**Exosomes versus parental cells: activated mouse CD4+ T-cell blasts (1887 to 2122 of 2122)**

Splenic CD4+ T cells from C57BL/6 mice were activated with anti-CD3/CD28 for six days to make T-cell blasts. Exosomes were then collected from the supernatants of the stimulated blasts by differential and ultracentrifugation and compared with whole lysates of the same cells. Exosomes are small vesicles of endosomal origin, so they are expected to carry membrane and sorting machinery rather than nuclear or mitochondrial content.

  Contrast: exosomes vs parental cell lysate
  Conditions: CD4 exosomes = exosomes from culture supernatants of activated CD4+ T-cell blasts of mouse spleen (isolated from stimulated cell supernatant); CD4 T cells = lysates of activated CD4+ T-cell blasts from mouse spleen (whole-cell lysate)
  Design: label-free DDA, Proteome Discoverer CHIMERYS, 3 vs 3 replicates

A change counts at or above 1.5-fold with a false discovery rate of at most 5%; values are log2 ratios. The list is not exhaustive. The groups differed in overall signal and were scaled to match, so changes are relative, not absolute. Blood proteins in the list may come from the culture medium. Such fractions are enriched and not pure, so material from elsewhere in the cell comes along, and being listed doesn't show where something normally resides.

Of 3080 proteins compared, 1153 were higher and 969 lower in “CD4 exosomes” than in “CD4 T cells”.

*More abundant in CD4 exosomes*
Translin-associated protein X (Tsnax) [Q9QZE7]: +1.3, 3/3 agree; C2 domain-containing protein 5 (C2cd5) [Q7TPS5]: +1.3, 3/3 agree; Ras-related protein Rab-18 (Rab18) [P35293]: +1.3, 3/3 agree; NADH dehydrogenase [ubiquinone] 1 alpha subcomplex subunit 8 (Ndufa8) [Q9DCJ5]: +1.3, 3/3 agree; Reticulon-4 (Rtn4) [Q99P72]: +1.3, 3/3 agree; Interferon-stimulated gene 20 kDa protein (Isg20) [Q9JL16]: +1.3, 3/3 agree; Vacuolar-sorting protein SNF8 (Snf8) [Q9CZ28]: +1.3, 3/3 agree; Protein kinase C theta type (Prkcq) [Q02111]: +1.3, 3/3 agree; Nuclear envelope pore membrane protein POM 121 (Pom121) [Q8K3Z9]: +1.3, 3/3 agree; Protein transport protein Sec23B (Sec23b) [Q9D662]: +1.3, 3/3 agree; DnaJ homolog subfamily C member 3 (Dnajc3) [Q91YW3]: +1.3, 3/3 agree; Cleavage stimulation factor subunit 3 (Cstf3) [Q99LI7]: +1.3, 3/3 agree; Translocation protein SEC62 (Sec62) [Q8BU14]: +1.3, 3/3 agree; Ubiquitin carboxyl-terminal hydrolase 48 (Usp48) [Q3V0C5]: +1.3, 3/3 agree; Large ribosomal subunit protein eL18 (Rpl18) [P35980]: +1.3, 3/3 agree; Transmembrane emp24 domain-containing protein 10 (Tmed10) [Q9D1D4]: +1.3, 3/3 agree; Rho GTPase-activating protein 1 (Arhgap1) [Q5FWK3]: +1.3, 3/3 agree; Large ribosomal subunit protein uL3 (Rpl3) [P27659]: +1.3, 3/3 agree; Peptide-N(4)-(N-acetyl-beta-glucosaminyl)asparagine amidase (Ngly1) [Q9JI78]: +1.3, 3/3 agree; AP-2 complex subunit beta (Ap2b1) [Q9DBG3]: +1.3, 3/3 agree; Ras-related protein Rab-32 (Rab32) [Q9CZE3]: +1.3, 2/2 agree; Phosphatidylserine lipase ABHD16A (Abhd16a) [Q9Z1Q2]: +1.3, 3/3 agree; Extended synaptotagmin-1 (Esyt1) [Q3U7R1]: +1.3, 3/3 agree; Cyclin-dependent kinase 6 (Cdk6) [Q64261]: +1.2, 3/3 agree; Tectonin beta-propeller repeat-containing protein 1 (Tecpr1) [Q80VP0]: +1.2, 3/3 agree.
Thioredoxin-like protein 4A (Txnl4a) [P83877]: +1.2, 3/3 agree; Inactive phospholipase C-like protein 2 (Plcl2) [Q8K394]: +1.2, 3/3 agree; 55 kDa erythrocyte membrane protein (Mpp1) [P70290]: +1.2, 3/3 agree; Protein NDRG1 (Ndrg1) [Q62433]: +1.2, 3/3 agree; Dedicator of cytokinesis protein 8 (Dock8) [Q8C147]: +1.2, 3/3 agree; Ragulator complex protein LAMTOR3 (Lamtor3) [O88653]: +1.2, 3/3 agree; Serine/threonine-protein phosphatase PP1-beta catalytic subunit (Ppp1cb) [P62141]: +1.2, 3/3 agree; Triosephosphate isomerase (Tpi1) [P17751]: +1.2, 3/3 agree; Elongation factor 1-gamma (Eef1g) [Q9D8N0]: +1.2, 3/3 agree; Signal peptidase complex subunit 3 (Spcs3) [Q6ZWQ7]: +1.2, 3/3 agree; Histone H1.3 (H1-3) [P43277]: +1.2, 3/3 agree; Serine/arginine-rich splicing factor 1 (Srsf1) [Q6PDM2]: +1.2, 3/3 agree; Activated RNA polymerase II transcriptional coactivator p15 (Sub1) [P11031]: +1.2, 3/3 agree; Small ribosomal subunit protein uS5 (Rps2) [P25444]: +1.2, 3/3 agree; E3 ubiquitin-protein ligase UBR4 (Ubr4) [A2AN08]: +1.2, 3/3 agree; ADP-ribosylation factor 1 (Arf1) [P84078]: +1.2, 3/3 agree; Superoxide dismutase [Mn], mitochondrial (Sod2) [P09671]: +1.2, 3/3 agree; Sodium/hydrogen exchanger 1 (Slc9a1) [Q61165]: +1.2, 3/3 agree; Bystin (Bysl) [O54825]: +1.2, 3/3 agree; Centrosomal protein of 170 kDa (Cep170) [Q6A065]: +1.1, 3/3 agree; Nuclear pore complex protein Nup98-Nup96 (Nup98) [Q6PFD9]: +1.1, 3/3 agree; Disheveled-associated activator of morphogenesis 1 (Daam1) [Q8BPM0]: +1.1, 3/3 agree; Pro-interleukin-16 (Il16) [O54824]: +1.1, 3/3 agree; CTD small phosphatase-like protein 2 (Ctdspl2) [Q8BG15]: +1.1, 3/3 agree; Kelch repeat and BTB domain-containing protein 2 (Kbtbd2) [G3X9X1]: +1.1, 3/3 agree.
E3 ubiquitin-protein ligase RNF114 (Rnf114) [Q9ET26]: +1.1, 3/3 agree; Phosphoglucomutase-1 (Pgm1) [Q9D0F9]: +1.1, 3/3 agree; Polynucleotide 5'-hydroxyl-kinase NOL9 (Nol9) [Q3TZX8]: +1.1, 3/3 agree; Disks large-associated protein 5 (Dlgap5) [Q8K4R9]: +1.1, 3/3 agree; Protein phosphatase 1 regulatory subunit 7 (Ppp1r7) [Q3UM45]: +1.1, 3/3 agree; AMP deaminase 2 (Ampd2) [Q9DBT5]: +1.1, 3/3 agree; Stearoyl-CoA desaturase 2 (Scd2) [P13011]: +1.1, 3/3 agree; SH2/SH3 adapter protein Nck1 (Nck1) [Q99M51]: +1.1, 3/3 agree; ATP-binding cassette sub-family A member 7 (Abca7) [Q91V24]: +1.1, 3/3 agree; Nucleolar protein 14 (Nop14) [Q8R3N1]: +1.1, 3/3 agree; Phosphatidylinositol 4-kinase type 2-beta (Pi4k2b) [Q8CBQ5]: +1.1, 3/3 agree; ADP-ribosylhydrolase ARH1 (Adprh) [P54923]: +1.1, 3/3 agree; Proteasome subunit alpha type-4 (Psma4) [Q9R1P0]: +1.0, 3/3 agree; Lymphocyte-specific protein 1 (Lsp1) [P19973]: +1.0, 3/3 agree; Tyrosine-protein kinase ZAP-70 (Zap70) [P43404]: +1.0, 3/3 agree; 5'-3' exoribonuclease 1 (Xrn1) [P97789]: +1.0, 3/3 agree; Serrate RNA effector molecule homolog (Srrt) [Q99MR6]: +1.0, 3/3 agree; Vesicle-trafficking protein SEC22b (Sec22b) [O08547]: +1.0, 3/3 agree; Protein canopy homolog 2 (Cnpy2) [Q9QXT0]: +1.0, 3/3 agree; Kinesin-like protein KIF23 (Kif23) [E9Q5G3]: +1.0, 3/3 agree; Leucine-rich repeat protein SHOC-2 (Shoc2) [O88520]: +1.0, 3/3 agree; AP-1 complex subunit beta-1 (Ap1b1) [O35643]: +1.0, 3/3 agree; Formin-binding protein 1 (Fnbp1) [Q80TY0]: +1.0, 3/3 agree; 14-3-3 protein theta (Ywhaq) [P68254]: +1.0, 3/3 agree; U1 small nuclear ribonucleoprotein 70 kDa (Snrnp70) [Q62376]: +1.0, 3/3 agree.
Protein disulfide-isomerase A4 (Pdia4) [P08003]: +1.0, 3/3 agree; X-ray repair cross-complementing protein 5 (Xrcc5) [P27641]: +1.0, 3/3 agree; Endonuclease 8-like 3 (Neil3) [Q8K203]: +1.0, 3/3 agree; Serine/threonine-protein phosphatase 2A 56 kDa regulatory subunit alpha isoform (Ppp2r5a) [Q6PD03]: +1.0, 3/3 agree; Transformer-2 protein homolog beta (Tra2b) [P62996]: +1.0, 3/3 agree; Mitotic spindle assembly checkpoint protein MAD1 (Mad1l1) [Q9WTX8]: +0.9, 3/3 agree; Bridging integrator 2 (Bin2) [D3Z6Q9]: +0.9, 3/3 agree; Transport and Golgi organization 2 homolog (Tango2) [P54797]: +0.9, 3/3 agree; NAD-dependent protein deacetylase sirtuin-1 (Sirt1) [Q923E4]: +0.9, 3/3 agree; Glucosidase 2 subunit beta (Prkcsh) [O08795]: +0.9, 3/3 agree; Fermitin family homolog 3 (Fermt3) [Q8K1B8]: +0.9, 3/3 agree; Calpain-7 (Capn7) [Q9R1S8]: +0.9, 3/3 agree; Alpha-actinin-4 (Actn4) [P57780]: +0.9, 3/3 agree; Actin-related protein 10 (Actr10) [Q9QZB7]: +0.9, 3/3 agree; Prefoldin subunit 3 (Vbp1) [P61759]: +0.9, 3/3 agree; RNA-binding protein with serine-rich domain 1 (Rnps1) [Q99M28]: +0.9, 3/3 agree; DNA dC->dU-editing enzyme APOBEC-3 (Apobec3) [Q99J72]: +0.9, 3/3 agree; DNA-binding protein SATB1 (Satb1) [Q60611]: +0.9, 3/3 agree; Very-long-chain enoyl-CoA reductase (Tecr) [Q9CY27]: +0.9, 3/3 agree; CCR4-NOT transcription complex subunit 11 (Cnot11) [Q9CWN7]: +0.9, 3/3 agree; Protein disulfide-isomerase A3 (Pdia3) [P27773]: +0.8, 3/3 agree; Vacuolar protein sorting-associated protein 26B (Vps26b) [Q8C0E2]: +0.8, 3/3 agree; Large ribosomal subunit protein eL21 (Rpl21) [O09167]: +0.8, 3/3 agree; Large ribosomal subunit protein eL15 (Rpl15) [Q9CZM2]: +0.8, 3/3 agree; E3 ubiquitin-protein ligase RNF213 (Rnf213) [E9Q555]: +0.8, 3/3 agree.
Proteasome subunit beta type-2 (Psmb2) [Q9R1P3]: +0.8, 3/3 agree; Protein SGT1 homolog (Sugt1) [Q9CX34]: +0.8, 3/3 agree; Very-long-chain (3R)-3-hydroxyacyl-CoA dehydratase 3 (Hacd3) [Q8K2C9]: +0.8, 3/3 agree; Septin-2 (Septin2) [P42208]: +0.8, 3/3 agree; 14-3-3 protein beta/alpha (Ywhab) [Q9CQV8]: +0.8, 3/3 agree; CTP synthase 1 (Ctps1) [P70698]: +0.8, 3/3 agree; F-actin-capping protein subunit alpha-2 (Capza2) [P47754]: +0.8, 3/3 agree; Aminopeptidase B (Rnpep) [Q8VCT3]: +0.7, 3/3 agree; Dedicator of cytokinesis protein 2 (Dock2) [Q8C3J5]: +0.7, 3/3 agree; Endoplasmin (Hsp90b1) [P08113]: +0.7, 3/3 agree; Rab GDP dissociation inhibitor beta (Gdi2) [Q61598]: +0.7, 3/3 agree; Pre-mRNA-processing-splicing factor 8 (Prpf8) [Q99PV0]: +0.7, 3/3 agree; ABI gene family member 3 (Abi3) [Q8BYZ1]: +0.7, 3/3 agree; Serine/arginine-rich splicing factor 6 (Srsf6) [Q3TWW8]: +0.7, 3/3 agree; Spectrin alpha chain, non-erythrocytic 1 (Sptan1) [P16546]: +0.7, 3/3 agree; Histone-lysine N-methyltransferase, H3 lysine-36 specific (Nsd1) [O88491]: +0.7, 3/3 agree; Dynactin subunit 1 (Dctn1) [O08788]: +0.7, 3/3 agree; Serine/threonine-protein phosphatase 2A 65 kDa regulatory subunit A alpha isoform (Ppp2r1a) [Q76MZ3]: +0.7, 3/3 agree; Mannosyl-oligosaccharide glucosidase (Mogs) [Q80UM7]: +0.7, 3/3 agree; Proteasome subunit beta type-6 (Psmb6) [Q60692]: +0.7, 3/3 agree; V-type proton ATPase catalytic subunit A (Atp6v1a) [P50516]: +0.7, 3/3 agree; Transaldolase (Taldo1) [Q93092]: +0.7, 3/3 agree; Exosome complex component RRP46 (Exosc5) [Q9CRA8]: +0.7, 3/3 agree; 26S proteasome non-ATPase regulatory subunit 14 (Psmd14) [O35593]: +0.6, 3/3 agree; Calpain-2 catalytic subunit (Capn2) [O08529]: +0.6, 3/3 agree.
Calnexin (Canx) [P35564]: +0.6, 3/3 agree; Gamma-parvin (Parvg) [Q9ERD8]: +0.6, 3/3 agree; Porphobilinogen deaminase (Hmbs) [P22907]: +0.6, 3/3 agree; SWI/SNF-related matrix-associated actin-dependent regulator of chromatin subfamily D member 2 (Smarcd2) [Q99JR8]: +0.6, 3/3 agree; Adenylyl cyclase-associated protein 1 (Cap1) [P40124]: +0.6, 3/3 agree.

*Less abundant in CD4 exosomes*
Histone H1.4 (H1-4) [P43274]: -1.1, 3/3 agree; Amidophosphoribosyltransferase (Ppat) [Q8CIH9]: -1.1, 3/3 agree; Phosphoserine aminotransferase (Psat1) [Q99K85]: -1.1, 3/3 agree; Aladin (Aaas) [P58742]: -1.1, 2/2 agree; Coatomer subunit gamma-1 (Copg1) [Q9QZE5]: -1.1, 3/3 agree; Rho guanine nucleotide exchange factor 1 (Arhgef1) [Q61210]: -1.1, 3/3 agree; Ubiquitin carboxyl-terminal hydrolase 24 (Usp24) [B1AY13]: -1.1, 3/3 agree; Glycerol-3-phosphate dehydrogenase 1-like protein (Gpd1l) [Q3ULJ0]: -1.1, 3/3 agree; Splicing factor 3B subunit 1 (Sf3b1) [Q99NB9]: -1.1, 3/3 agree; Serine hydroxymethyltransferase, cytosolic (Shmt1) [P50431]: -1.1, 3/3 agree; Dihydropyrimidinase-related protein 2 (Dpysl2) [O08553]: -1.1, 3/3 agree; Dual specificity mitogen-activated protein kinase kinase 2 (Map2k2) [Q63932]: -1.1, 3/3 agree; Malectin (Mlec) [Q6ZQI3]: -1.1, 3/3 agree; SWI/SNF-related matrix-associated actin-dependent regulator of chromatin subfamily B member 1 (Smarcb1) [Q9Z0H3]: -1.1, 3/3 agree; Small ribosomal subunit protein eS25 (Rps25) [P62852]: -1.1, 3/3 agree; WD repeat and HMG-box DNA-binding protein 1 (Wdhd1) [P59328]: -1.1, 3/3 agree; Cytoplasmic dynein 1 light intermediate chain 1 (Dync1li1) [Q8R1Q8]: -1.1, 3/3 agree; Mortality factor 4-like protein 2 (Morf4l2) [Q9R0Q4]: -1.1, 3/3 agree.
Translationally-controlled tumor protein (Tpt1) [P63028]: -1.1, 3/3 agree; Transmembrane protein 134 (Tmem134) [Q8R0J4]: -1.1, 3/3 agree; Aminoacyl tRNA synthase complex-interacting multifunctional protein 1 (Aimp1) [P31230]: -1.1, 3/3 agree; Alanine--tRNA ligase, cytoplasmic (Aars1) [Q8BGQ7]: -1.0, 2/2 agree; Chromodomain-helicase-DNA-binding protein 4 (Chd4) [Q6PDQ2]: -1.0, 3/3 agree; Protein DEK (Dek) [Q7TNV0]: -1.0, 3/3 agree; Pleckstrin homology-like domain family A member 3 (Phlda3) [Q9WV95]: -1.0, 3/3 agree; 26S proteasome non-ATPase regulatory subunit 2 (Psmd2) [Q8VDM4]: -1.0, 3/3 agree; Glycerophosphodiester phosphodiesterase 1 (Gde1) [Q9JL56]: -1.0, 3/3 agree; Centromere/kinetochore protein zw10 homolog (Zw10) [O54692]: -1.0, 3/3 agree; Atlastin-2 (Atl2) [Q6PA06]: -1.0, 3/3 agree; E3 ubiquitin-protein ligase ARIH1 (Arih1) [Q9Z1K5]: -1.0, 3/3 agree; Negative elongation factor B (Nelfb) [Q8C4Y3]: -1.0, 3/3 agree; Ribonuclease inhibitor (Rnh1) [Q91VI7]: -1.0, 3/3 agree; Large ribosomal subunit protein uL23 (Rpl23a) [P62751]: -1.0, 3/3 agree; Proteasome activator complex subunit 1 (Psme1) [P97371]: -1.0, 3/3 agree; 26S proteasome non-ATPase regulatory subunit 4 (Psmd4) [O35226]: -1.0, 3/3 agree; U5 small nuclear ribonucleoprotein 200 kDa helicase (Snrnp200) [Q6P4T2]: -1.0, 3/3 agree.
Splicing factor U2AF 35 kDa subunit (U2af1) [Q9D883]: -1.0, 3/3 agree; Eukaryotic translation initiation factor 3 subunit C (Eif3c) [Q8R1B4]: -1.0, 3/3 agree; Protein disulfide-isomerase A6 (Pdia6) [Q922R8]: -1.0, 3/3 agree; Equilibrative nucleobase transporter 1 (Slc43a3) [A2AVZ9]: -1.0, 3/3 agree; NADH-cytochrome b5 reductase 3 (Cyb5r3) [Q9DCN2]: -1.0, 3/3 agree; Ubiquitin-conjugating enzyme E2 C (Ube2c) [Q9D1C1]: -1.0, 3/3 agree; Large ribosomal subunit protein eL6 (Rpl6) [P47911]: -1.0, 3/3 agree; Protein FAM151B (Fam151b) [D3YUE4]: -1.0, 3/3 agree; Trifunctional enzyme subunit alpha, mitochondrial (Hadha) [Q8BMS1]: -1.0, 3/3 agree; Thyroid hormone receptor-associated protein 3 (Thrap3) [Q569Z6]: -0.9, 3/3 agree; GTP-binding protein 1 (Gtpbp1) [O08582]: -0.9, 3/3 agree; RuvB-like 2 (Ruvbl2) [Q9WTM5]: -0.9, 3/3 agree; Peptidyl-prolyl cis-trans isomerase B (Ppib) [P24369]: -0.9, 3/3 agree; Histidine--tRNA ligase, cytoplasmic (Hars1) [Q61035]: -0.9, 3/3 agree; Importin-4 (Ipo4) [Q8VI75]: -0.9, 3/3 agree; Myb-binding protein 1A (Mybbp1a) [Q7TPV4]: -0.9, 3/3 agree; Hydroxyacyl-coenzyme A dehydrogenase, mitochondrial (Hadh) [Q61425]: -0.9, 3/3 agree; SUMO-activating enzyme subunit 1 (Sae1) [Q9R1T2]: -0.9, 3/3 agree.
H/ACA ribonucleoprotein complex subunit DKC1 (Dkc1) [Q9ESX5]: -0.9, 3/3 agree; Sphingomyelin phosphodiesterase 4 (Smpd4) [Q6ZPR5]: -0.9, 3/3 agree; Regulator of chromosome condensation (Rcc1) [Q8VE37]: -0.9, 3/3 agree; Ribosome maturation protein SBDS (Sbds) [P70122]: -0.9, 3/3 agree; Condensin complex subunit 2 (Ncaph) [Q8C156]: -0.9, 3/3 agree; Protein PRRC2C (Prrc2c) [Q3TLH4]: -0.9, 3/3 agree; Coiled-coil domain-containing protein 86 (Ccdc86) [Q9JJ89]: -0.9, 3/3 agree; Developmentally-regulated GTP-binding protein 1 (Drg1) [P32233]: -0.9, 3/3 agree; Bifunctional purine biosynthesis protein ATIC (Atic) [Q9CWJ9]: -0.9, 3/3 agree; 4-trimethylaminobutyraldehyde dehydrogenase (Aldh9a1) [Q9JLJ2]: -0.9, 3/3 agree; Long-chain-fatty-acid--CoA ligase 5 (Acsl5) [Q8JZR0]: -0.9, 3/3 agree; Large ribosomal subunit protein eL31 (Rpl31) [P62900]: -0.9, 3/3 agree; Peptidyl-prolyl cis-trans isomerase NIMA-interacting 1 (Pin1) [Q9QUR7]: -0.9, 3/3 agree; Lamin-B2 (Lmnb2) [P21619]: -0.9, 3/3 agree; Nuclear autoantigenic sperm protein (Nasp) [Q99MD9]: -0.9, 3/3 agree; Dual E2 ubiquitin-conjugating enzyme/E3 ubiquitin-protein ligase BIRC6 (Birc6) [O88738]: -0.9, 3/3 agree; Calpain-1 catalytic subunit (Capn1) [O35350]: -0.9, 3/3 agree; Protein disulfide-isomerase TMX3 (Tmx3) [Q8BXZ1]: -0.8, 3/3 agree.
Flap endonuclease 1 (Fen1) [P39749]: -0.8, 3/3 agree; Tubulin-specific chaperone D (Tbcd) [Q8BYA0]: -0.8, 3/3 agree; Small ribosomal subunit protein uS10 (Rps20) [P60867]: -0.8, 3/3 agree; Hexokinase-2 (Hk2) [O08528]: -0.8, 3/3 agree; Mitogen-activated protein kinase 3 (Mapk3) [Q63844]: -0.8, 3/3 agree; Fatty acyl-CoA reductase 1 (Far1) [Q922J9]: -0.8, 3/3 agree; DNA damage-binding protein 1 (Ddb1) [Q3U1J4]: -0.8, 3/3 agree; Interleukin-6 receptor subunit beta (Il6st) [Q00560]: -0.8, 3/3 agree; Eukaryotic translation initiation factor 5B (Eif5b) [Q05D44]: -0.8, 3/3 agree; Cytochrome c oxidase subunit 4 isoform 1, mitochondrial (Cox4i1) [P19783]: -0.8, 3/3 agree; DNA topoisomerase 1 (Top1) [Q04750]: -0.8, 3/3 agree; Cytosol aminopeptidase (Lap3) [Q9CPY7]: -0.7, 3/3 agree; T-complex protein 1 subunit alpha (Tcp1) [P11983]: -0.7, 3/3 agree; Clathrin heavy chain 1 (Cltc) [Q68FD5]: -0.7, 3/3 agree; SUMO-conjugating enzyme UBC9 (Ube2i) [P63280]: -0.7, 3/3 agree; Poly(rC)-binding protein 1 (Pcbp1) [P60335]: -0.7, 3/3 agree; Serine/threonine-protein phosphatase 2A catalytic subunit beta isoform (Ppp2cb) [P62715]: -0.7, 3/3 agree; C-1-tetrahydrofolate synthase, cytoplasmic (Mthfd1) [Q922D8]: -0.7, 3/3 agree.
Prolyl 4-hydroxylase subunit alpha-1 (P4ha1) [Q60715]: -0.7, 3/3 agree; Pyruvate kinase PKM (Pkm) [P52480]: -0.7, 3/3 agree; Heterogeneous nuclear ribonucleoprotein U (Hnrnpu) [Q8VEK3]: -0.7, 3/3 agree; Large ribosomal subunit protein uL18 (Rpl5) [P47962]: -0.7, 3/3 agree; Prostaglandin E synthase 3 (Ptges3) [Q9R0Q7]: -0.7, 3/3 agree; eIF5-mimic protein 1 (Bzw2) [Q2L4X1]: -0.7, 3/3 agree; Deoxynucleoside triphosphate triphosphohydrolase SAMHD1 (Samhd1) [Q60710]: -0.7, 3/3 agree; Polypyrimidine tract-binding protein 1 (Ptbp1) [P17225]: -0.7, 3/3 agree; Large ribosomal subunit protein uL10 (Rplp0) [P14869]: -0.6, 3/3 agree; Myosin-9 (Myh9) [Q8VDD5]: -0.6, 3/3 agree; ATP-dependent 6-phosphofructokinase, platelet type (Pfkp) [Q9WUA3]: -0.6, 3/3 agree; T-complex protein 1 subunit zeta (Cct6a) [P80317]: -0.6, 3/3 agree; Proteasome subunit alpha type-3 (Psma3) [O70435]: -0.6, 3/3 agree; Eukaryotic translation initiation factor 5 (Eif5) [P59325]: -0.6, 3/3 agree; Heterochromatin protein 1-binding protein 3 (Hp1bp3) [Q3TEA8]: -0.6, 3/3 agree; Peroxiredoxin-1 (Prdx1) [P35700]: -0.6, 3/3 agree.